**prdh-1 (Proline dehydrogenase 1, mitochondrial) in Caenorhabditis elegans**

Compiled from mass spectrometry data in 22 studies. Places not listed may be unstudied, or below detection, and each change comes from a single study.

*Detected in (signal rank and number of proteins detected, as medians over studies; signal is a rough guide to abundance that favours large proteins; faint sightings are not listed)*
  young adult  #500 of 5200 (2 studies, 360 to 640)
  whole animal  #1100 of 5000 (3 studies, 1000 to 1700)
  dauer larva  #1000 of 3100 (1 study)
  L4 larva  #1400 of 6000 (1 study)
  whole organism  #1500 of 4100 (6 studies, 1000 to 2500)
  whole body  #1700 of 5100 (7 studies, 520 to 2400)
  larva  #1500 of 3300 (1 study)
  gravid adult  #1600 of 3400 (1 study)

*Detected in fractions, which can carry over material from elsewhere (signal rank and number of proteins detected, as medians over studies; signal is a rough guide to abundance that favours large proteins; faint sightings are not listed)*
  whole-animal lysate, insoluble fraction  #630 of 2700 (1 study)
  whole animal, insoluble fraction  #970 of 3900 (1 study)
  whole-animal lysate, soluble fraction  #1100 of 4000 (1 study)

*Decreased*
  whole daf-2(e1370) mutant Caenorhabditis elegans larvae | L3 larvae (exiting dauer) vs dauer larvae | 2.8-fold (n=3)
  insoluble protein aggregates from Caenorhabditis elegans | day 6 vs day 0, wild type | 1.9-fold (n=3)
  soluble fraction of lysate from non-synchronized hsp-17 deletion Caenorhabditis elegans heated at 37 °C | added Sip1 vs no added chaperone | 1.7-fold (n=4)
  whole adult C. elegans worms | day 5 vs day 1 of adulthood, wild type | 2.1-fold (n=4)

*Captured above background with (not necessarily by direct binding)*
  antiserum co-immunoprecipitations from lysate of mixed-stage Caenorhabditis elegans worms | Sip1 pull-down vs pre-immune serum control, at 20 °C | 2.2-fold (n=3)
  antiserum co-immunoprecipitations from lysate of mixed-stage Caenorhabditis elegans worms | Hsp16.2 pull-down vs pre-immune serum control, at 20 °C | 3-fold (n=3)